== Protein abundance in the liver of chow-fed mice (rows 1–362 of 7241) ==

Whole livers from mice kept on a standard chow diet were digested and analysed by label-free data-independent acquisition mass spectrometry. These animals were the lean reference group in a study of high-fat feeding and treadmill exercise.

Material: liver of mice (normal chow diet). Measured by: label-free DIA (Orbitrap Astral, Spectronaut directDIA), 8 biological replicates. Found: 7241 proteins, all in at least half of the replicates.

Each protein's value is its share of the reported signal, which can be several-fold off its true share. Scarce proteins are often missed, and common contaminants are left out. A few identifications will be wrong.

  Fabp1 – Fatty acid-binding protein, liver | 17000 ppm
  Hbb-b1 – Hemoglobin subunit beta-1 | 12000 ppm
  Cps1 – Carbamoyl-phosphate synthase [ammonia], mitochondrial | 9800 ppm
  Adh1 – Alcohol dehydrogenase 1 | 7900 ppm
  Hba – Hemoglobin subunit alpha | 7300 ppm
  Gsta3 – Glutathione S-transferase A3 | 6400 ppm
  Ca3 – Carbonic anhydrase 3 | 5900 ppm
  Prdx6 – Peroxiredoxin-6 | 4900 ppm
  Atp5f1a – ATP synthase F(1) complex subunit alpha, mitochondrial | 4700 ppm
  Ahcy – Adenosylhomocysteinase | 4700 ppm
  H4c1 – Histone H4 | 4400 ppm
  Rgn – Regucalcin | 4200 ppm
  Selenbp2 – Selenium-binding protein 2 | 4100 ppm
  Aldh1l1 – Cytosolic 10-formyltetrahydrofolate dehydrogenase | 4000 ppm
  Actb – Actin, cytoplasmic 1 | 4000 ppm
  Gstm1 – Glutathione S-transferase Mu 1 | 3800 ppm
  Cat – Catalase | 3700 ppm
  Ces3a – Carboxylesterase 3A | 3600 ppm
  Eef1a1 – Elongation factor 1-alpha 1 | 3600 ppm
  Atp5f1b – ATP synthase F(1) complex catalytic subunit beta, mitochondrial | 3500 ppm
  Scp2 – Sterol carrier protein 2 | 3500 ppm
  Gnmt – Glycine N-methyltransferase | 3500 ppm
  Aldob – Fructose-bisphosphate aldolase B | 3400 ppm
  H2ac4/H2ac6/H2ac7/… – Histone H2A type 1-B | 3400 ppm
  Etfa – Electron transfer flavoprotein subunit alpha, mitochondrial | 3400 ppm
  Aldh1a1 – Aldehyde dehydrogenase 1A1 | 3300 ppm
  Slc25a5 – ADP/ATP translocase 2 | 3300 ppm
  Gstm2 – Glutathione S-transferase Mu 2 | 3300 ppm
  Prdx1 – Peroxiredoxin-1 | 3200 ppm
  Arg1 – Arginase-1 | 3200 ppm
  Alb – Albumin | 3100 ppm
  Aldh2 – Aldehyde dehydrogenase, mitochondrial | 3100 ppm
  Ass1 – Argininosuccinate synthase | 3100 ppm
  Ldha – L-lactate dehydrogenase A chain | 3100 ppm
  Uox – Uricase | 3000 ppm
  Ugt1a9 – UDP-glucuronosyltransferase 1A9 | 3000 ppm
  Ppia – Peptidyl-prolyl cis-trans isomerase A | 2800 ppm
  Ugt2b17 – UDP-glucuronosyltransferase 2B17 | 2600 ppm
  Glo1 – Lactoylglutathione lyase | 2500 ppm
  Hmgcs2 – Hydroxymethylglutaryl-CoA synthase, mitochondrial | 2500 ppm
  Mdh1 – Malate dehydrogenase, cytoplasmic | 2500 ppm
  Gapdh – Glyceraldehyde-3-phosphate dehydrogenase | 2500 ppm
  Pah – Phenylalanine-4-hydroxylase | 2400 ppm
  Acaa2 – 3-ketoacyl-CoA thiolase, mitochondrial | 2400 ppm
  Tuba1b – Tubulin alpha-1B chain | 2400 ppm
  Pdia3 – Protein disulfide-isomerase A3 | 2300 ppm
  Acsl1 – Long-chain-fatty-acid--CoA ligase 1 | 2300 ppm
  Fah – Fumarylacetoacetase | 2300 ppm
  Asl – Argininosuccinate lyase | 2200 ppm
  Glud1 – Glutamate dehydrogenase 1, mitochondrial | 2200 ppm
  Fasn – Fatty acid synthase | 2200 ppm
  Idh1 – Isocitrate dehydrogenase [NADP] cytoplasmic | 2200 ppm
  Mup2 – Major urinary protein 2 | 2200 ppm
  Mat1a – S-adenosylmethionine synthase isoform type-1 | 2200 ppm
  Abhd14b – Putative protein-lysine deacylase ABHD14B | 2200 ppm
  Sardh – Sarcosine dehydrogenase, mitochondrial | 2200 ppm
  H2bc14/H2bc9/H2bc18/… – Histone H2B type 1-M | 2100 ppm
  Ddt – D-dopachrome decarboxylase | 2100 ppm
  Sod1 – Superoxide dismutase [Cu-Zn] | 2100 ppm
  Pklr – Pyruvate kinase PKLR | 2100 ppm
  Dmgdh – Dimethylglycine dehydrogenase, mitochondrial | 2000 ppm
  Fbp1 – Fructose-1,6-bisphosphatase 1 | 2000 ppm
  Sord – Sorbitol dehydrogenase | 2000 ppm
  Aldh6a1 – Methylmalonate-semialdehyde/malonate-semialdehyde dehydrogenase [acylating], mitochondrial | 2000 ppm
  Aldh1a7 – Aldehyde dehydrogenase, cytosolic 1 | 2000 ppm
  Otc – Ornithine transcarbamylase, mitochondrial | 2000 ppm
  Eno1 – Alpha-enolase | 2000 ppm
  Bhmt2 – S-methylmethionine--homocysteine S-methyltransferase BHMT2 | 2000 ppm
  Hpd – 4-hydroxyphenylpyruvate dioxygenase | 2000 ppm
  Glyat – Glycine N-acyltransferase | 1900 ppm
  P4hb – Protein disulfide-isomerase | 1900 ppm
  Nudt7 – Peroxisomal coenzyme A diphosphatase NUDT7 | 1900 ppm
  Gstz1 – Maleylacetoacetate isomerase | 1900 ppm
  Qdpr – Dihydropteridine reductase | 1900 ppm
  Rida – 2-iminobutanoate/2-iminopropanoate deaminase | 1900 ppm
  Cth – Cystathionine gamma-lyase | 1900 ppm
  Lap3 – Cytosol aminopeptidase | 1800 ppm
  Decr1 – 2,4-dienoyl-CoA reductase [(3E)-enoyl-CoA-producing], mitochondrial | 1800 ppm
  Phb1 – Prohibitin 1 | 1800 ppm
  Suclg2 – Succinate--CoA ligase [GDP-forming] subunit beta, mitochondrial | 1800 ppm
  Mdh2 – Malate dehydrogenase, mitochondrial | 1800 ppm
  Rdh7 – Retinol dehydrogenase 7 | 1700 ppm
  Acat2 – Acetyl-CoA acetyltransferase, cytosolic | 1700 ppm
  Rpl6 – Large ribosomal subunit protein eL6 | 1700 ppm
  Acox1 – Peroxisomal acyl-coenzyme A oxidase 1 | 1700 ppm
  Cyp3a11 – Cytochrome P450 3A11 | 1700 ppm
  Got2 – Aspartate aminotransferase, mitochondrial | 1700 ppm
  Tkfc – Triokinase/FMN cyclase | 1700 ppm
  Atp5mf – ATP synthase F(0) complex subunit f, mitochondrial | 1700 ppm
  Akr1c6 – Estradiol 17 beta-dehydrogenase 5 | 1600 ppm
  Ces1d – Carboxylesterase 1D | 1600 ppm
  Hsd11b1 – 11-beta-hydroxysteroid dehydrogenase 1 | 1600 ppm
  Atp5po – ATP synthase peripheral stalk subunit OSCP, mitochondrial | 1600 ppm
  Aldh1l2 – Mitochondrial 10-formyltetrahydrofolate dehydrogenase | 1600 ppm
  Etfb – Electron transfer flavoprotein subunit beta | 1600 ppm
  Cyp2c29 – Cytochrome P450 2C29 | 1600 ppm
  Cox4i1 – Cytochrome c oxidase subunit 4 isoform 1, mitochondrial | 1600 ppm
  Ces2c – Acylcarnitine hydrolase | 1600 ppm
  Aco2 – Aconitate hydratase, mitochondrial | 1600 ppm
  Phb2 – Prohibitin-2 | 1600 ppm
  Bhmt – Betaine--homocysteine S-methyltransferase 1 | 1600 ppm
  Acly – ATP-citrate synthase | 1600 ppm
  Krt8 – Keratin, type II cytoskeletal 8 | 1600 ppm
  Hadhb – Trifunctional enzyme subunit beta, mitochondrial | 1600 ppm
  Prdx5 – Peroxiredoxin-5, mitochondrial | 1600 ppm
  Adk – Adenosine kinase | 1500 ppm
  Hadh – Hydroxyacyl-coenzyme A dehydrogenase, mitochondrial | 1500 ppm
  Ephx2 – Bifunctional epoxide hydrolase 2 | 1500 ppm
  Dync1h1 – Cytoplasmic dynein 1 heavy chain 1 | 1500 ppm
  Hspa5 – Endoplasmic reticulum chaperone BiP | 1500 ppm
  Mgst1 – Microsomal glutathione S-transferase 1 | 1500 ppm
  Mttp – Microsomal triglyceride transfer protein large subunit | 1500 ppm
  Cyb5a – Cytochrome b5 | 1500 ppm
  Pgk1 – Phosphoglycerate kinase 1 | 1500 ppm
  Mthfd1 – C-1-tetrahydrofolate synthase, cytoplasmic | 1500 ppm
  Ehhadh – Peroxisomal bifunctional enzyme | 1500 ppm
  Akr1c13 – Aldo-keto reductase family 1 member C13 | 1400 ppm
  Gpx1 – Glutathione peroxidase 1 | 1400 ppm
  Tpi1 – Triosephosphate isomerase | 1400 ppm
  Cyp2e1 – Cytochrome P450 2E1 | 1400 ppm
  Hspa2 – Heat shock-related 70 kDa protein 2 | 1400 ppm
  Ephx1 – Epoxide hydrolase 1 | 1400 ppm
  Nme2 – Nucleoside diphosphate kinase B | 1400 ppm
  Akr1a1 – Aldo-keto reductase family 1 member A1 | 1400 ppm
  Idh2 – Isocitrate dehydrogenase [NADP], mitochondrial | 1400 ppm
  Csad – Cysteine sulfinic acid decarboxylase | 1400 ppm
  Cyp2c54 – Cytochrome P450 2C54 | 1400 ppm
  Cyp2f2 – Cytochrome P450 2F2 | 1400 ppm
  Prdx3 – Thioredoxin-dependent peroxide reductase, mitochondrial | 1400 ppm
  Sult2a8 – Sulfotransferase 2A8 | 1400 ppm
  Apoa1 – Apolipoprotein A-I | 1300 ppm
  Rdx – Radixin | 1300 ppm
  Pgm1 – Phosphoglucomutase-1 | 1300 ppm
  Acaa1b – 3-ketoacyl-CoA thiolase B, peroxisomal | 1300 ppm
  Rps3 – Small ribosomal subunit protein uS3 | 1300 ppm
  Gsta1 – Glutathione S-transferase A1 | 1300 ppm
  Gcdh – Glutaryl-CoA dehydrogenase, mitochondrial | 1300 ppm
  Aldh7a1 – Alpha-aminoadipic semialdehyde dehydrogenase | 1300 ppm
  Sult1a1 – Sulfotransferase 1A1 | 1300 ppm
  Akr1c18 – Aldo-keto reductase family 1 member C18 | 1300 ppm
  Gstp1 – Glutathione S-transferase P 1 | 1300 ppm
  Tkt – Transketolase | 1300 ppm
  Rpsa – Small ribosomal subunit protein uS2 | 1300 ppm
  Bphl – Serine hydrolase BPHL | 1300 ppm
  Hspe1 – 10 kDa heat shock protein, mitochondrial | 1300 ppm
  Ugt2a3 – UDP-glucuronosyltransferase 2A3 | 1300 ppm
  Gclc – Glutamate--cysteine ligase catalytic subunit | 1300 ppm
  Rps18 – Small ribosomal subunit protein uS13 | 1300 ppm
  Hsp90ab1 – Heat shock protein HSP 90-beta | 1300 ppm
  Hadha – Trifunctional enzyme subunit alpha, mitochondrial | 1300 ppm
  Hspd1 – 60 kDa heat shock protein, mitochondrial | 1300 ppm
  Acsm1 – Acyl-coenzyme A synthetase ACSM1, mitochondrial | 1200 ppm
  Cyp2d26 – Cytochrome P450 2D26 | 1200 ppm
  Ctsd – Cathepsin D | 1200 ppm
  Pc – Pyruvate carboxylase, mitochondrial | 1200 ppm
  Ugp2 – UTP--glucose-1-phosphate uridylyltransferase | 1200 ppm
  Tubb4b – Tubulin beta-4B chain | 1200 ppm
  Inmt – Indolethylamine N-methyltransferase | 1200 ppm
  Cyp2d10 – Cytochrome P450 2D10 | 1200 ppm
  Aldh3a2 – Aldehyde dehydrogenase family 3 member A2 | 1200 ppm
  Oat – Ornithine aminotransferase, mitochondrial | 1200 ppm
  Acsf2 – Medium-chain acyl-CoA ligase ACSF2, mitochondrial | 1200 ppm
  Ppa1 – Inorganic pyrophosphatase | 1200 ppm
  Sdhb – Succinate dehydrogenase [ubiquinone] iron-sulfur subunit, mitochondrial | 1200 ppm
  Ces2a – Pyrethroid hydrolase Ces2a | 1200 ppm
  Pygl – Glycogen phosphorylase, liver form | 1200 ppm
  Pfn1 – Profilin-1 | 1200 ppm
  Acsl5 – Long-chain-fatty-acid--CoA ligase 5 | 1200 ppm
  Cycs – Cytochrome c, somatic | 1200 ppm
  Hspa8 – Heat shock cognate 71 kDa protein | 1200 ppm
  Anxa6 – Annexin A6 | 1200 ppm
  Uroc1 – Urocanate hydratase | 1200 ppm
  Aox3 – Aldehyde oxidase 3 | 1200 ppm
  Hsd17b10 – 3-hydroxyacyl-CoA dehydrogenase type-2 | 1200 ppm
  Tst – Thiosulfate sulfurtransferase | 1200 ppm
  Cs – Citrate synthase, mitochondrial | 1200 ppm
  Ndufa4 – Cytochrome c oxidase subunit NDUFA4 | 1100 ppm
  Dbi – Acyl-CoA-binding protein | 1100 ppm
  Tf – Serotransferrin | 1100 ppm
  Pdia6 – Protein disulfide-isomerase A6 | 1100 ppm
  Vcp – Transitional endoplasmic reticulum ATPase | 1100 ppm
  Nipsnap1 – Protein NipSnap homolog 1 | 1100 ppm
  Gsto1 – Glutathione S-transferase omega-1 | 1100 ppm
  Hgd – Homogentisate 1,2-dioxygenase | 1100 ppm
  Ppib – Peptidyl-prolyl cis-trans isomerase B | 1100 ppm
  Etfdh – Electron transfer flavoprotein-ubiquinone oxidoreductase, mitochondrial | 1100 ppm
  Arf1 – ADP-ribosylation factor 1 | 1100 ppm
  Dhdh – Trans-1,2-dihydrobenzene-1,2-diol dehydrogenase | 1100 ppm
  H1-3 – Histone H1.3 | 1100 ppm
  Pabpc1 – Polyadenylate-binding protein 1 | 1100 ppm
  Rplp2 – Large ribosomal subunit protein P2 | 1100 ppm
  Rps16 – Small ribosomal subunit protein uS9 | 1100 ppm
  Pnp – Purine nucleoside phosphorylase | 1100 ppm
  Ywhag – 14-3-3 protein gamma | 1100 ppm
  Fmo5 – Flavin-containing monooxygenase 5 | 1100 ppm
  Gpd1 – Glycerol-3-phosphate dehydrogenase [NAD(+)], cytoplasmic | 1100 ppm
  Cyp1a2 – Cytochrome P450 1A2 | 1100 ppm
  Kmo – Kynurenine 3-monooxygenase | 1100 ppm
  Keg1 – Glycine N-acyltransferase-like protein Keg1 | 1100 ppm
  Aadac – Arylacetamide deacetylase | 1100 ppm
  Haao – 3-hydroxyanthranilate 3,4-dioxygenase | 1100 ppm
  Aldh9a1 – 4-trimethylaminobutyraldehyde dehydrogenase | 1100 ppm
  Slc25a13 – Electrogenic aspartate/glutamate antiporter SLC25A13, mitochondrial | 1100 ppm
  Tuba4a – Tubulin alpha-4A chain | 1100 ppm
  Aldh8a1 – 2-aminomuconic semialdehyde dehydrogenase | 1000 ppm
  Rps25 – Small ribosomal subunit protein eS25 | 1000 ppm
  Cyp4a12b – Cytochrome P450 4A12B | 1000 ppm
  Mup18/Mup6/Mup11 – Major urinary protein 18 | 1000 ppm
  Acads – Short-chain specific acyl-CoA dehydrogenase, mitochondrial | 1000 ppm
  Cyp2d9 – Cytochrome P450 2D9 | 1000 ppm
  Echs1 – Enoyl-CoA hydratase, mitochondrial | 1000 ppm
  Cltc – Clathrin heavy chain 1 | 1000 ppm
  Me1 – NADP-dependent malic enzyme | 1000 ppm
  Hspa9 – Stress-70 protein, mitochondrial | 1000 ppm
  Rps13 – Small ribosomal subunit protein uS15 | 1000 ppm
  Eif5a – Eukaryotic translation initiation factor 5A-1 | 1000 ppm
  Prdx2 – Peroxiredoxin-2 | 1000 ppm
  Rpl12 – Large ribosomal subunit protein uL11 | 1000 ppm
  Cmpk1 – UMP-CMP kinase | 1000 ppm
  Hibadh – 3-hydroxyisobutyrate dehydrogenase, mitochondrial | 1000 ppm
  Pgrmc1 – Membrane-associated progesterone receptor component 1 | 990 ppm
  Rplp0 – Large ribosomal subunit protein uL10 | 990 ppm
  Anxa5 – Annexin A5 | 980 ppm
  Sar1b – Small COPII coat GTPase SAR1B | 980 ppm
  Grhpr – Glyoxylate reductase/hydroxypyruvate reductase | 980 ppm
  Gulo – L-gulonolactone oxidase | 950 ppm
  Actbl2 – Beta-actin-like protein 2 | 940 ppm
  Ndufs3 – NADH dehydrogenase [ubiquinone] iron-sulfur protein 3, mitochondrial | 940 ppm
  Snd1 – Staphylococcal nuclease domain-containing protein 1 | 940 ppm
  Cbs – Cystathionine beta-synthase | 940 ppm
  Mtarc2 – Mitochondrial amidoxime reducing component 2 | 940 ppm
  Bdh1 – D-beta-hydroxybutyrate dehydrogenase, mitochondrial | 930 ppm
  Ndrg2 – Protein NDRG2 | 920 ppm
  Rps8 – Small ribosomal subunit protein eS8 | 920 ppm
  Ugt1a1 – UDP-glucuronosyltransferase 1A1 | 920 ppm
  Ddost – Dolichyl-diphosphooligosaccharide--protein glycosyltransferase 48 kDa subunit | 920 ppm
  Eci1 – Enoyl-CoA delta isomerase 1, mitochondrial | 910 ppm
  Acadm – Medium-chain specific acyl-CoA dehydrogenase, mitochondrial | 910 ppm
  Mat2a – S-adenosylmethionine synthase isoform type-2 | 910 ppm
  Acat1 – Acetyl-CoA acetyltransferase, mitochondrial | 900 ppm
  Fh – Fumarate hydratase, mitochondrial | 900 ppm
  Ces1f – Carboxylesterase 1F | 900 ppm
  Lonp1 – Lon protease homolog, mitochondrial | 890 ppm
  Aldh4a1 – Delta-1-pyrroline-5-carboxylate dehydrogenase, mitochondrial | 890 ppm
  Cox5b – Cytochrome c oxidase subunit 5B, mitochondrial | 890 ppm
  Rpl26 – Large ribosomal subunit protein uL24 | 890 ppm
  Slc27a5 – Long-chain fatty acid transport protein 5 | 890 ppm
  Shmt2 – Serine hydroxymethyltransferase, mitochondrial | 880 ppm
  Uqcrfs1 – Cytochrome b-c1 complex subunit Rieske, mitochondrial | 880 ppm
  Eif4a1 – Eukaryotic initiation factor 4A-I | 880 ppm
  Fgg – Fibrinogen gamma chain | 880 ppm
  Canx – Calnexin | 870 ppm
  Ttc38 – Tetratricopeptide repeat protein 38 | 870 ppm
  Reep6 – Receptor expression-enhancing protein 6 | 860 ppm
  Rpl7 – Large ribosomal subunit protein uL30 | 860 ppm
  Rps4x – Small ribosomal subunit protein eS4 | 850 ppm
  Cmbl – Carboxymethylenebutenolidase homolog | 850 ppm
  Q91V76 – Ester hydrolase C11orf54 homolog | 850 ppm
  Aco1 – Cytoplasmic aconitate hydratase | 850 ppm
  Selenbp1 – Methanethiol oxidase | 840 ppm
  Ftcd – Formimidoyltransferase-cyclodeaminase | 840 ppm
  Atp5mg – ATP synthase F(0) complex subunit g, mitochondrial | 840 ppm
  Cox5a – Cytochrome c oxidase subunit 5A, mitochondrial | 840 ppm
  Rpl27 – Large ribosomal subunit protein eL27 | 840 ppm
  Rpl4 – Large ribosomal subunit protein uL4 | 830 ppm
  Abcd3 – ATP-binding cassette sub-family D member 3 | 830 ppm
  Calr – Calreticulin | 830 ppm
  Eef2 – Elongation factor 2 | 830 ppm
  Cpox – Oxygen-dependent coproporphyrinogen-III oxidase, mitochondrial | 830 ppm
  Slc25a3 – Solute carrier family 25 member 3 | 830 ppm
  H1-4 – Histone H1.4 | 810 ppm
  Glul – Glutamine synthetase | 810 ppm
  Ces1 – Liver carboxylesterase 1 | 810 ppm
  Ndufs1 – NADH-ubiquinone oxidoreductase 75 kDa subunit, mitochondrial | 810 ppm
  Acadl – Long-chain specific acyl-CoA dehydrogenase, mitochondrial | 810 ppm
  Ddah1 – N(G),N(G)-dimethylarginine dimethylaminohydrolase 1 | 810 ppm
  Por – NADPH--cytochrome P450 reductase | 810 ppm
  Hsp90aa1 – Heat shock protein HSP 90-alpha | 800 ppm
  Got1 – Aspartate aminotransferase, cytoplasmic | 800 ppm
  Hsd17b4 – Peroxisomal multifunctional enzyme type 2 | 800 ppm
  Ces2e – Pyrethroid hydrolase Ces2e | 800 ppm
  Rps28 – Small ribosomal subunit protein eS28 | 790 ppm
  Cyp2c50 – Cytochrome P450 2C50 | 790 ppm
  Rpn1 – Dolichyl-diphosphooligosaccharide--protein glycosyltransferase subunit 1 | 790 ppm
  Ak2 – Adenylate kinase 2, mitochondrial | 780 ppm
  Rpl14 – Large ribosomal subunit protein eL14 | 780 ppm
  Atp5f1c – ATP synthase F(1) complex subunit gamma, mitochondrial | 780 ppm
  Pbld2 – Phenazine biosynthesis-like domain-containing protein 2 | 780 ppm
  Lcp1 – Plastin-2 | 770 ppm
  Vdac1 – Non-selective voltage-gated ion channel VDAC1 | 770 ppm
  Sec14l4 – SEC14-like protein 4 | 770 ppm
  Abat – 4-aminobutyrate aminotransferase, mitochondrial | 760 ppm
  Dlst – Dihydrolipoyllysine-residue succinyltransferase component of 2-oxoglutarate dehydrogenase complex, mitochondrial | 760 ppm
  Cct8 – T-complex protein 1 subunit theta | 750 ppm
  Cyc1 – Cytochrome c1, heme protein, mitochondrial | 750 ppm
  Cpt2 – Carnitine O-palmitoyltransferase 2, mitochondrial | 750 ppm
  Hsp90b1 – Endoplasmin | 750 ppm
  Lrrc59 – Leucine-rich repeat-containing protein 59 | 750 ppm
  Gys2 – Glycogen [starch] synthase, liver | 750 ppm
  Dbt – Lipoamide acyltransferase component of branched-chain alpha-keto acid dehydrogenase complex, mitochondrial | 750 ppm
  Rps2 – Small ribosomal subunit protein uS5 | 750 ppm
  Suclg1 – Succinate--CoA ligase [ADP/GDP-forming] subunit alpha, mitochondrial | 740 ppm
  Park7 – Parkinson disease protein 7 homolog | 740 ppm
  Txn – Thioredoxin | 740 ppm
  Pgam1 – Phosphoglycerate mutase 1 | 740 ppm
  Gdi2 – Rab GDP dissociation inhibitor beta | 740 ppm
  Eef1g – Elongation factor 1-gamma | 730 ppm
  Mif – Macrophage migration inhibitory factor | 730 ppm
  Ttpa – Alpha-tocopherol transfer protein | 730 ppm
  Ndufa10 – NADH dehydrogenase [ubiquinone] 1 alpha subcomplex subunit 10, mitochondrial | 730 ppm
  Cyb5r3 – NADH-cytochrome b5 reductase 3 | 720 ppm
  Pccb – Propionyl-CoA carboxylase beta chain, mitochondrial | 720 ppm
  Rps10 – Small ribosomal subunit protein eS10 | 720 ppm
  Gstt1 – Glutathione S-transferase theta-1 | 720 ppm
  Fmo1 – Flavin-containing monooxygenase 1 | 710 ppm
  Ncl – Nucleolin | 710 ppm
  Cfl1 – Cofilin-1 | 710 ppm
  Uqcr10 – Cytochrome b-c1 complex subunit 9 | 710 ppm
  Pcbd1 – Pterin-4-alpha-carbinolamine dehydratase | 710 ppm
  Lamp2 – Lysosome-associated membrane glycoprotein 2 | 710 ppm
  Pck1 – Phosphoenolpyruvate carboxykinase, cytosolic [GTP] | 700 ppm
  Hdlbp – Vigilin | 700 ppm
  Ndufa13 – NADH dehydrogenase [ubiquinone] 1 alpha subcomplex subunit 13 | 700 ppm
  Rpl24 – Large ribosomal subunit protein eL24 | 700 ppm
  Cryz – Quinone oxidoreductase | 690 ppm
  Nat8f2 – N-acetyltransferase family 8 member 2 | 690 ppm
  Eef1d – Elongation factor 1-delta | 690 ppm
  Cyp2a5 – Cytochrome P450 2A5 | 690 ppm
  Spr – Sepiapterin reductase | 690 ppm
  Hsd17b2 – Estradiol 17-beta-dehydrogenase 2 | 690 ppm
  Pebp1 – Phosphatidylethanolamine-binding protein 1 | 690 ppm
  Ywhaz – 14-3-3 protein zeta/delta | 690 ppm
  Psmd4 – 26S proteasome non-ATPase regulatory subunit 4 | 680 ppm
  Gbe1 – 1,4-alpha-glucan-branching enzyme | 680 ppm
  Gk – Glycerol kinase | 680 ppm
  Dpys – Dihydropyrimidinase | 680 ppm
  Pdhb – Pyruvate dehydrogenase E1 component subunit beta, mitochondrial | 680 ppm
  Gstt3 – Glutathione S-transferase theta-3 | 680 ppm
  Cox7a2 – Cytochrome c oxidase subunit 7A2, mitochondrial | 680 ppm
  Sod2 – Superoxide dismutase [Mn], mitochondrial | 680 ppm
  Cyp2c23 – Cytochrome P450 2C44 | 680 ppm
  Rpl18 – Large ribosomal subunit protein eL18 | 670 ppm
  Hoga1 – 4-hydroxy-2-oxoglutarate aldolase, mitochondrial | 670 ppm
  Psme1 – Proteasome activator complex subunit 1 | 670 ppm
  Lypla1 – Acyl-protein thioesterase 1 | 670 ppm
  Mtco2 – Cytochrome c oxidase subunit 2 | 660 ppm
  Slc25a10 – Mitochondrial dicarboxylate carrier | 660 ppm
  Ak3 – GTP:AMP phosphotransferase AK3, mitochondrial | 660 ppm
  Gstm3 – Glutathione S-transferase Mu 3 | 660 ppm
  Tgm2 – Protein-glutamine gamma-glutamyltransferase 2 | 660 ppm
  Serpina1b – Alpha-1-antitrypsin 1-2 | 660 ppm
  Lactb2 – Endoribonuclease LACTB2 | 660 ppm
  Ugdh – UDP-glucose 6-dehydrogenase | 650 ppm
  Dlat – Dihydrolipoyllysine-residue acetyltransferase component of pyruvate dehydrogenase complex, mitochondrial | 650 ppm
  Dhrs4 – Dehydrogenase/reductase SDR family member 4 | 650 ppm
  Dpyd – Dihydropyrimidine dehydrogenase [NADP(+)] | 650 ppm
  Ndufb5 – NADH dehydrogenase [ubiquinone] 1 beta subcomplex subunit 5, mitochondrial | 650 ppm
  Rpl22 – Large ribosomal subunit protein eL22 | 650 ppm
  Gstk1 – Glutathione S-transferase kappa 1 | 650 ppm
  Gstt2 – Glutathione S-transferase theta-2 | 640 ppm
  Vdac2 – Non-selective voltage-gated ion channel VDAC2 | 640 ppm
  Cct6a – T-complex protein 1 subunit zeta | 640 ppm

Fatty acid-binding protein 1 and the urea cycle enzymes carbamoyl-phosphate synthase 1, argininosuccinate synthase, argininosuccinate lyase and arginase-1 rank near the top, as expected of hepatocytes. The high haemoglobin chains come from blood retained in this well-perfused organ.